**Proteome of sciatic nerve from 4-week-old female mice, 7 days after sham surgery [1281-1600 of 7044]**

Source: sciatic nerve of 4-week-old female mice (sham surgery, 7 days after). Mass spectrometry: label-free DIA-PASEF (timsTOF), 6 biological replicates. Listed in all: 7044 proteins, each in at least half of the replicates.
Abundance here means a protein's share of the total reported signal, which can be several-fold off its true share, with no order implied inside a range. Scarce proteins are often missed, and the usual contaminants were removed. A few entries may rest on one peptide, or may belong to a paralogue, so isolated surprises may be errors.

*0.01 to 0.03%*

| gene name | accession | name |
| --- | --- | --- |
| A2m/Pzp | Q6GQT1 | Alpha-2-macroglobulin-P |
| Abat | P61922 | 4-aminobutyrate aminotransferase, mitochondrial |
| Acads | Q07417 | Short-chain specific acyl-CoA dehydrogenase, mitochondrial |
| Acot13 | Q9CQR4 | Acyl-coenzyme A thioesterase 13 |
| Acyp1 | P56376 | Acylphosphatase-1 |
| Add2 | Q9QYB8 | Beta-adducin |
| Adk | P55264 | Adenosine kinase |
| Agpat3 | Q9D517 | 1-acyl-sn-glycerol-3-phosphate acyltransferase gamma |
| Aip | O08915 | AH receptor-interacting protein |
| Akr1e2 | Q9DCT1 | 1,5-anhydro-D-fructose reductase |
| Akr7a2 | Q8CG76 | Aflatoxin B1 aldehyde reductase member 2 |
| Aldh3a2 | P47740 | Aldehyde dehydrogenase family 3 member A2 |
| Aldh4a1 | Q8CHT0 | Delta-1-pyrroline-5-carboxylate dehydrogenase, mitochondrial |
| Aldoc | P05063 | Fructose-bisphosphate aldolase C |
| Ank3 | G5E8K5 | Ankyrin-3 |
| Aoc3 | O70423 | Amine oxidase [copper-containing] 3 |
| Apex1 | P28352 | DNA repair nuclease/redox regulator APEX1 |
| Apoc3 | P33622 | Apolipoprotein C-III |
| Apoo | Q9DCZ4 | MICOS complex subunit Mic26 |
| Atl3 | Q91YH5 | Atlastin-3 |
| Atox1 | O08997 | Copper transport protein ATOX1 |
| Atp2b4 | Q6Q477 | Plasma membrane calcium-transporting ATPase 4 |
| Baz2a | Q91YE5 | Bromodomain adjacent to zinc finger domain protein 2A |
| Bcat2 | O35855 | Branched-chain-amino-acid aminotransferase, mitochondrial |
| Bin1 | O08539 | Myc box-dependent-interacting protein 1 |
| Brox | Q8K2Q7 | BRO1 domain-containing protein BROX |
| C1qbp | O35658 | Complement component 1 Q subcomponent-binding protein, mitochondrial |
| C4b | P01029 | Complement C4-B |
| Cab39l | Q9DB16 | Calcium-binding protein 39-like |
| Calb1/Calb2 | P12658 | Calbindin |
| Cbx3 | P23198 | Chromobox protein homolog 3 |
| Cd200 | O54901 | OX-2 membrane glycoprotein |
| Cd36 | Q08857 | Platelet glycoprotein 4 |
| Cdc37 | Q61081 | Hsp90 co-chaperone Cdc37 |
| Ckmt1 | P30275 | Creatine kinase U-type, mitochondrial |
| Clasp1 | Q80TV8 | CLIP-associating protein 1 |
| Cma1 | P21844 | Chymase |
| Cmtm5 | Q9D6G9 | CKLF-like MARVEL transmembrane domain-containing protein 5 |
| Cnrip1 | Q5M8N0 | CB1 cannabinoid receptor-interacting protein 1 |
| Copg1 | Q9QZE5 | Coatomer subunit gamma-1 |
| Cops3 | O88543 | COP9 signalosome complex subunit 3 |
| Cops6 | O88545 | COP9 signalosome complex subunit 6 |
| Coro1c | Q9WUM4 | Coronin-1C |
| Cpne3 | Q8BT60 | Copine-3 |
| Cpt2 | P52825 | Carnitine O-palmitoyltransferase 2, mitochondrial |
| Cr1l | Q64735 | Complement component receptor 1-like protein |
| Crk | Q64010 | Adapter molecule crk |
| Ctbp1/Ctbp2 | O88712 | C-terminal-binding protein 1 |
| Dad1 | P61804 | Dolichyl-diphosphooligosaccharide--protein glycosyltransferase subunit DAD1 |
| Ddx6 | P54823 | Probable ATP-dependent RNA helicase DDX6 |
| Degs1 | O09005 | Sphingolipid delta(4)-desaturase DES1 |
| Dnaja2 | Q9QYJ0 | DnaJ homolog subfamily A member 2 |
| Dnm1l | Q8K1M6 | Dynamin-1-like protein |
| Dpp4 | P28843 | Dipeptidyl peptidase 4 |
| Dtna/Dtnb | Q9D2N4 | Dystrobrevin alpha |
| Ech1 | O35459 | Delta(3,5)-Delta(2,4)-dienoyl-CoA isomerase, mitochondrial |
| Ehd3/Ehd4 | Q9QXY6 | EH domain-containing protein 3 |
| Eif2a | Q8BJW6 | Eukaryotic translation initiation factor 2A |
| Eif3i | Q9QZD9 | Eukaryotic translation initiation factor 3 subunit I |
| Eif3j1/Eif3j2 | Q3UGC7 | Eukaryotic translation initiation factor 3 subunit J-A |
| Eif3k | Q9DBZ5 | Eukaryotic translation initiation factor 3 subunit K |
| Eif3m | Q99JX4 | Eukaryotic translation initiation factor 3 subunit M |
| Eif4a2 | P10630 | Eukaryotic initiation factor 4A-II |
| Eif4a3 | Q91VC3 | Eukaryotic initiation factor 4A-III |
| Eif4b | Q8BGD9 | Eukaryotic translation initiation factor 4B |
| Eif4g1 | Q6NZJ6 | Eukaryotic translation initiation factor 4 gamma 1 |
| Elob | P62869 | Elongin-B |
| Enpep | P16406 | Glutamyl aminopeptidase |
| Erlin1/Erlin2 | Q91X78 | Erlin-1 |
| Erp44 | Q9D1Q6 | Endoplasmic reticulum resident protein 44 |
| Etf1 | Q8BWY3 | Eukaryotic peptide chain release factor subunit 1 |
| Exosc9 | Q9JHI7 | Exosome complex component RRP45 |
| Fbln2 | P37889 | Fibulin-2 |
| Fcgrt | Q61559 | IgG receptor FcRn large subunit p51 |
| Fkbp10 | Q61576 | Peptidyl-prolyl cis-trans isomerase FKBP10 |
| Fmo1 | P50285 | Flavin-containing monooxygenase 1 |
| Fstl1 | Q62356 | Follistatin-related protein 1 |
| Gatm | Q9D964 | Glycine amidinotransferase, mitochondrial |
| Ggct | Q9D7X8 | Gamma-glutamylcyclotransferase |
| Gpd1l | Q3ULJ0 | Glycerol-3-phosphate dehydrogenase 1-like protein |
| Gspt1 | Q8R050 | Eukaryotic peptide chain release factor GTP-binding subunit ERF3A |
| Gulp1 | Q8K2A1 | PTB domain-containing engulfment adapter protein 1 |
| Hagh | Q99KB8 | Hydroxyacylglutathione hydrolase, mitochondrial |
| Has1 | Q61647 | Hyaluronan synthase 1 |
| Hm13 | Q9D8V0 | Signal peptide peptidase |
| Hsd17b7 | O88736 | 3-keto-steroid reductase/17-beta-hydroxysteroid dehydrogenase 7 |
| Iars1 | Q8BU30 | Isoleucine--tRNA ligase, cytoplasmic |
| Iars2 | Q8BIJ6 | Isoleucine--tRNA ligase, mitochondrial |
| Igfbp7 | Q61581 | Insulin-like growth factor-binding protein 7 |
| Ipo5 | Q8BKC5 | Importin-5 |
| Kcnab2 | P62482 | Voltage-gated potassium channel subunit beta-2 |
| Khdrbs1 | Q60749 | KH domain-containing, RNA-binding, signal transduction-associated protein 1 |
| Lama5 | Q61001 | Laminin subunit alpha-5 |
| Lap3 | Q9CPY7 | Cytosol aminopeptidase |
| Lims1 | Q99JW4 | LIM and senescent cell antigen-like-containing domain protein 1 |
| Lsp1 | P19973 | Lymphocyte-specific protein 1 |
| Ltbp4 | Q8K4G1 | Latent-transforming growth factor beta-binding protein 4 |
| M6pr | P24668 | Cation-dependent mannose-6-phosphate receptor |
| Magoh/Magohb | P61327 | Protein mago nashi homolog |
| Magt1 | Q9CQY5 | Dolichyl-diphosphooligosaccharide--protein glycosyltransferase subunit MAGT1 |
| Map1lc3b | Q9CQV6 | Microtubule-associated protein 1 light chain 3 beta |
| Map2k4 | P47809 | Dual specificity mitogen-activated protein kinase kinase 4 |
| Map7d1 | A2AJI0 | MAP7 domain-containing protein 1 |
| Mapre2 | Q8R001 | Microtubule-associated protein RP/EB family member 2 |
| Mesd | Q9ERE7 | LRP chaperone MESD |
| Mgll | O35678 | Monoglyceride lipase |
| Mpi | Q924M7 | Mannose-6-phosphate isomerase |
| Mprip | P97434 | Myosin phosphatase Rho-interacting protein |
| Mras | O08989 | Ras-related protein M-Ras |
| Mrc1 | Q61830 | Macrophage mannose receptor 1 |
| Mri1 | Q9CQT1 | Methylthioribose-1-phosphate isomerase |
| Mtarc1/Mtarc2 | Q9CW42 | Mitochondrial amidoxime-reducing component 1 |
| Myh14 | Q6URW6 | Myosin-14 |
| Myo1b | P46735 | Unconventional myosin-Ib |
| Nckap1/Nckap1l | P28660 | Nck-associated protein 1 |
| Ndrg2 | Q9QYG0 | Protein NDRG2 |
| Ndufa10 | Q99LC3 | NADH dehydrogenase [ubiquinone] 1 alpha subcomplex subunit 10, mitochondrial |
| Ndufb8 | Q9D6J5 | NADH dehydrogenase [ubiquinone] 1 beta subcomplex subunit 8, mitochondrial |
| Ndufb9 | Q9CQJ8 | NADH dehydrogenase [ubiquinone] 1 beta subcomplex subunit 9 |
| Nedd4l | Q8CFI0 | E3 ubiquitin-protein ligase NEDD4-like |
| Nfia/Nfib/Nfic/… | Q02780 | Nuclear factor 1 A-type |
| Niban1 | Q3UW53 | Protein Niban 1 |
| Nnt | Q61941 | NAD(P) transhydrogenase, mitochondrial |
| Nploc4 | P60670 | Nuclear protein localization protein 4 homolog |
| Nqo2 | Q9JI75 | Ribosyldihydronicotinamide dehydrogenase [quinone] |
| Nup98 | Q6PFD9 | Nuclear pore complex protein Nup98-Nup96 |
| P2rx7 | Q9Z1M0 | P2X purinoceptor 7 |
| Pacsin1 | Q61644 | Protein kinase C and casein kinase substrate in neurons protein 1 |
| Pak2/Pak3 | Q8CIN4 | Serine/threonine-protein kinase PAK 2 |
| Pcyox1 | Q9CQF9 | Prenylcysteine oxidase 1 |
| Pcyt2 | Q922E4 | Ethanolamine-phosphate cytidylyltransferase |
| Pdcd10 | Q8VE70 | Programmed cell death protein 10 |
| Pdcd5 | P56812 | Programmed cell death protein 5 |
| Pdlim5 | Q8CI51 | PDZ and LIM domain protein 5 |
| Pgm2l1 | Q8CAA7 | Glucose 1,6-bisphosphate synthase |
| Pgm3 | Q9CYR6 | Phosphoacetylglucosamine mutase |
| Phf24 | Q80TL4 | PHD finger protein 24 |
| Plaat3 | Q8R3U1 | Phospholipase A and acyltransferase 3 |
| Plekhb1 | Q9QYE9 | Pleckstrin homology domain-containing family B member 1 |
| Plin1 | Q8CGN5 | Perilipin-1 |
| Pnpt1 | Q8K1R3 | Polyribonucleotide nucleotidyltransferase 1, mitochondrial |
| Ppfibp1 | Q8C8U0 | Liprin-beta-1 |
| Ppid | Q9CR16 | Peptidyl-prolyl cis-trans isomerase D |
| Prnp | P04925 | Major prion protein |
| Prxl2b | Q9DB60 | Prostamide/prostaglandin F synthase |
| Psip1 | Q99JF8 | PC4 and SFRS1-interacting protein |
| Psmc1 | P62192 | 26S proteasome regulatory subunit 4 |
| Psmc5 | P62196 | 26S proteasome regulatory subunit 8 |
| Psmd12 | Q9D8W5 | 26S proteasome non-ATPase regulatory subunit 12 |
| Psmd13 | Q9WVJ2 | 26S proteasome non-ATPase regulatory subunit 13 |
| Psmd3 | P14685 | 26S proteasome non-ATPase regulatory subunit 3 |
| Psmd4 | O35226 | 26S proteasome non-ATPase regulatory subunit 4 |
| Psmd9 | Q9CR00 | 26S proteasome non-ATPase regulatory subunit 9 |
| Ptgr2 | Q8VDQ1 | Prostaglandin reductase 2 |
| Rab21 | P35282 | Ras-related protein Rab-21 |
| Rab6b | P61294 | Ras-related protein Rab-6B |
| Ralb | Q9JIW9 | Ras-related protein Ral-B |
| Rer1 | Q9CQU3 | Protein RER1 |
| Rheb | Q921J2 | GTP-binding protein Rheb |
| Rida | P52760 | 2-iminobutanoate/2-iminopropanoate deaminase |
| Rpl32 | P62911 | Large ribosomal subunit protein eL32 |
| Rps27l | Q6ZWY3 | Small ribosomal subunit protein eS27-like |
| Rps6ka3 | P18654 | Ribosomal protein S6 kinase alpha-3 |
| Ruvbl1 | P60122 | RuvB-like 1 |
| Ruvbl2 | Q9WTM5 | RuvB-like 2 |
| Rwdd1 | Q9CQK7 | RWD domain-containing protein 1 |
| Sarnp | Q9D1J3 | SAP domain-containing ribonucleoprotein |
| Sdcbp | O08992 | Syntenin-1 |
| Sec11a | Q9R0P6 | Signal peptidase complex catalytic subunit SEC11A |
| Sec13 | Q9D1M0 | Protein SEC13 homolog |
| Sec31a | Q3UPL0 | Protein transport protein Sec31A |
| Sgta | Q8BJU0 | Small glutamine-rich tetratricopeptide repeat-containing protein alpha |
| Sh3gl1/Sh3gl2 | Q62419 | Endophilin-A2 |
| Slc25a10 | Q9QZD8 | Mitochondrial dicarboxylate carrier |
| Slc25a24 | Q8BMD8 | Mitochondrial adenyl nucleotide antiporter SLC25A24 |
| Slc27a1 | Q60714 | Long-chain fatty acid transport protein 1 |
| Smurf1 | Q9CUN6 | E3 ubiquitin-protein ligase SMURF1 |
| Snrpd3 | P62320 | Small nuclear ribonucleoprotein Sm D3 |
| Sntb1 | Q99L88 | Beta-1-syntrophin |
| Snx18 | Q91ZR2 | Sorting nexin-18 |
| Sorbs3 | Q9R1Z8 | Vinexin |
| Spart | Q8R1X6 | Spartin |
| Spcs1 | Q9D958 | Signal peptidase complex subunit 1 |
| Src | P05480 | Proto-oncogene tyrosine-protein kinase Src |
| Srprb | P47758 | Signal recognition particle receptor subunit beta |
| Stom | P54116 | Stomatin |
| Stt3a | P46978 | Dolichyl-diphosphooligosaccharide--protein glycosyltransferase subunit STT3A |
| Sugt1 | Q9CX34 | Protein SGT1 homolog |
| Surf4 | Q64310 | Surfeit locus protein 4 |
| Tiprl | Q8BH58 | TIP41-like protein |
| Tmem109 | Q3UBX0 | Voltage-gated monoatomic cation channel TMEM109 |
| Tmod2 | Q9JKK7 | Tropomodulin-2 |
| Tns3 | Q5SSZ5 | Tensin-3 |
| Tomm34 | Q9CYG7 | Mitochondrial import receptor subunit TOM34 |
| Tor1aip1 | Q921T2 | Torsin-1A-interacting protein 1 |
| Tra2b | P62996 | Transformer-2 protein homolog beta |
| Tsn | Q62348 | Translin |
| Txndc12 | Q9CQU0 | Thioredoxin domain-containing protein 12 |
| Uchl3/Uchl4 | Q9JKB1 | Ubiquitin carboxyl-terminal hydrolase isozyme L3 |
| Upf1 | Q9EPU0 | Regulator of nonsense transcripts 1 |
| Uqcrq | Q9CQ69 | Cytochrome b-c1 complex subunit 8 |
| Vars1 | Q9Z1Q9 | Valine--tRNA ligase |
| Vcpip1 | Q8CDG3 | Deubiquitinating protein VCPIP1 |
| Vps26b | Q8C0E2 | Vacuolar protein sorting-associated protein 26B |
| Xdh | Q00519 | Xanthine dehydrogenase/oxidase |
| Xpo1 | Q6P5F9 | Exportin-1 |
| Ybx3 | Q9JKB3 | Y-box-binding protein 3 |
| Zyx | Q62523 | Zyxin |

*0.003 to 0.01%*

| symbol | accession | description |
| --- | --- | --- |
| Aak1 | Q3UHJ0 | AP2-associated protein kinase 1 |
| Abcd3 | P55096 | ATP-binding cassette sub-family D member 3 |
| Abce1 | P61222 | ATP-binding cassette sub-family E member 1 |
| Abi1 | Q8CBW3 | Abl interactor 1 |
| Abracl | Q4KML4 | Costars family protein ABRACL |
| Adprh | P54923 | ADP-ribosylhydrolase ARH1 |
| Amph/Bin1/Bin2 | Q7TQF7 | Amphiphysin |
| Ap1m1 | P35585 | AP-1 complex subunit mu-1 |
| Arl6ip1 | Q9JKW0 | ADP-ribosylation factor-like protein 6-interacting protein 1 |
| Asl | Q91YI0 | Argininosuccinate lyase |
| Ass1 | P16460 | Argininosuccinate synthase |
| Bdh1 | Q80XN0 | D-beta-hydroxybutyrate dehydrogenase, mitochondrial |
| Camk2g | Q923T9 | Calcium/calmodulin-dependent protein kinase type II subunit gamma |
| Casq1 | O09165 | Calsequestrin-1 |
| Cdipt | Q8VDP6 | CDP-diacylglycerol--inositol 3-phosphatidyltransferase |
| Chmp3 | Q9CQ10 | Charged multivesicular body protein 3 |
| Chmp6 | P0C0A3 | Charged multivesicular body protein 6 |
| Csnk2a1 | Q60737 | Casein kinase II subunit alpha |
| Cspg4 | Q8VHY0 | Chondroitin sulfate proteoglycan 4 |
| Ctnna3 | Q65CL1 | Catenin alpha-3 |
| Ctps2 | P70303 | CTP synthase 2 |
| Ctsc | P97821 | Dipeptidyl peptidase 1 |
| Cul1 | Q9WTX6 | Cullin-1 |
| Daam1/Daam2 | Q8BPM0 | Disheveled-associated activator of morphogenesis 1 |
| Dazap1 | Q9JII5 | DAZ-associated protein 1 |
| Dnajb4 | Q9D832 | DnaJ homolog subfamily B member 4 |
| Ecm1 | Q61508 | Extracellular matrix protein 1 |
| Eif3f | Q9DCH4 | Eukaryotic translation initiation factor 3 subunit F |
| Eif3g | Q9Z1D1 | Eukaryotic translation initiation factor 3 subunit G |
| Eif3h | Q91WK2 | Eukaryotic translation initiation factor 3 subunit H |
| Eif6 | O55135 | Eukaryotic translation initiation factor 6 |
| Eml1 | Q05BC3 | Echinoderm microtubule-associated protein-like 1 |
| Eml6 | Q5SQM0 | Echinoderm microtubule-associated protein-like 6 |
| Erh | P84089 | Enhancer of rudimentary homolog |
| Erlin2 | Q8BFZ9 | Erlin-2 |
| Exoc7 | O35250 | Exocyst complex component 7 |
| Fkbp4 | P30416 | Peptidyl-prolyl cis-trans isomerase FKBP4 |
| Fkbp9 | Q9Z247 | Peptidyl-prolyl cis-trans isomerase FKBP9 |
| Fn3krp | Q8K274 | Ketosamine-3-kinase |
| Fnbp1 | Q80TY0 | Formin-binding protein 1 |
| Fnbp1l | Q8K012 | Formin-binding protein 1-like |
| Fnta | Q61239 | Protein farnesyltransferase/geranylgeranyltransferase type-1 subunit alpha |
| Fundc2 | Q9D6K8 | FUN14 domain-containing protein 2 |
| Fxr2 | Q9WVR4 | RNA-binding protein FXR2 |
| Galk1 | Q9R0N0 | Galactokinase |
| Get3 | O54984 | ATPase GET3 |
| Gls | D3Z7P3 | Glutaminase kidney isoform, mitochondrial |
| Gmppb | Q8BTZ7 | Mannose-1-phosphate guanylyltransferase catalytic subunit beta |
| Gpm6a | P35802 | Neuronal membrane glycoprotein M6-a |
| Gsta4 | P24472 | Glutathione S-transferase A4 |
| Hdgfl3 | Q9JMG7 | Hepatoma-derived growth factor-related protein 3 |
| Hexa | P29416 | Beta-hexosaminidase subunit alpha |
| Hibch | Q8QZS1 | 3-hydroxyisobutyryl-CoA hydrolase, mitochondrial |
| Hmox2 | O70252 | Heme oxygenase 2 |
| Hnrnpll | Q921F4 | Heterogeneous nuclear ribonucleoprotein L-like |
| Itpa | Q9D892 | Inosine triphosphate pyrophosphatase |
| Kpna3 | O35344 | Importin subunit alpha-4 |
| Lactb2 | Q99KR3 | Endoribonuclease LACTB2 |
| Lrpap1 | P55302 | Alpha-2-macroglobulin receptor-associated protein |
| Mapk8ip3/Spag9 | Q9ESN9 | C-Jun-amino-terminal kinase-interacting protein 3 |
| Matn2 | O08746 | Matrilin-2 |
| Mb | P04247 | Myoglobin |
| Mcts1 | Q9DB27 | Malignant T-cell-amplified sequence 1 |
| Mfap2 | P55002 | Microfibrillar-associated protein 2 |
| Mgst3 | Q9CPU4 | Glutathione S-transferase 3, mitochondrial |
| Mob1a/Mob1b | Q921Y0 | MOB kinase activator 1A |
| Mtch2 | Q791V5 | Mitochondrial carrier homolog 2 |
| Mvd | Q99JF5 | Diphosphomevalonate decarboxylase |
| Mxra7 | Q9CZH7 | Matrix-remodeling-associated protein 7 |
| Myo5a | Q99104 | Unconventional myosin-Va |
| Myof | Q69ZN7 | Myoferlin |
| Naalad2 | Q9CZR2 | N-acetylated-alpha-linked acidic dipeptidase 2 |
| Ndufa11 | Q9D8B4 | NADH dehydrogenase [ubiquinone] 1 alpha subcomplex subunit 11 |
| Ndufb5 | Q9CQH3 | NADH dehydrogenase [ubiquinone] 1 beta subcomplex subunit 5, mitochondrial |
| Ndufs5 | Q99LY9 | NADH dehydrogenase [ubiquinone] iron-sulfur protein 5 |
| Nherf1 | P70441 | Na(+)/H(+) exchange regulatory cofactor NHE-RF1 |
| Nucb1 | Q02819 | Nucleobindin-1 |
| Pacs1 | Q8K212 | Phosphofurin acidic cluster sorting protein 1 |
| Pdcd6 | P12815 | Programmed cell death protein 6 |
| Plin4 | O88492 | Perilipin-4 |
| Plpbp | Q9Z2Y8 | Pyridoxal phosphate homeostasis protein |
| Plpp3 | Q99JY8 | Phospholipid phosphatase 3 |
| Plscr3 | Q9JIZ9 | Phospholipid scramblase 3 |
| Ppp1r2 | Q9DCL8 | Protein phosphatase inhibitor 2 |
| Ppp2r2a/Ppp2r2c | Q6P1F6 | Serine/threonine-protein phosphatase 2A 55 kDa regulatory subunit B alpha isoform |
| Psma2 | P49722 | Proteasome subunit alpha type-2 |
| Psmc6 | P62334 | 26S proteasome regulatory subunit 10B |
| Ptpn11 | P35235 | Tyrosine-protein phosphatase non-receptor type 11 |
| Rars1 | Q9D0I9 | Arginine--tRNA ligase, cytoplasmic |
| Rbbp4 | Q60972 | Histone-binding protein RBBP4 |
| Rdh11 | Q9QYF1 | Retinol dehydrogenase 11 |
| Rps6ka1/Rps6ka2/Rps6ka3 | P18653 | Ribosomal protein S6 kinase alpha-1 |
| RTRAF | Q9CQE8 | RNA transcription, translation and transport factor protein |
| Scfd1 | Q8BRF7 | Sec1 family domain-containing protein 1 |
| Sf3a1 | Q8K4Z5 | Splicing factor 3A subunit 1 |
| Sft2d2 | Q8VD57 | Vesicle transport protein SFT2B |
| Sh3glb2 | Q8R3V5 | Endophilin-B2 |
| Slc12a2 | P55012 | Solute carrier family 12 member 2 |
| Smap1 | Q91VZ6 | Stromal membrane-associated protein 1 |
| Snx7 | Q9CY18 | Sorting nexin-7 |
| Sorbs2 | Q3UTJ2 | Sorbin and SH3 domain-containing protein 2 |
| Ssr2 | Q9CPW5 | Translocon-associated protein subunit beta |
| Tmed4 | Q8R1V4 | Transmembrane emp24 domain-containing protein 4 |
| Tpd52 | Q62393 | Tumor protein D52 |
| Tpp1 | O89023 | Tripeptidyl-peptidase 1 |
| Trnt1 | Q8K1J6 | CCA tRNA nucleotidyltransferase 1, mitochondrial |
| Twf1 | Q91YR1 | Twinfilin-1 |
| Ufc1 | Q9CR09 | Ubiquitin-fold modifier-conjugating enzyme 1 |
| Ugt1a6/Ugt1a7/Ugt1a9 | Q64435 | UDP-glucuronosyltransferase 1A6 |
| Wdr5 | P61965 | WD repeat-containing protein 5 |
| Wipi2 | Q80W47 | WD repeat domain phosphoinositide-interacting protein 2 |
| Xpnpep1 | Q6P1B1 | Xaa-Pro aminopeptidase 1 |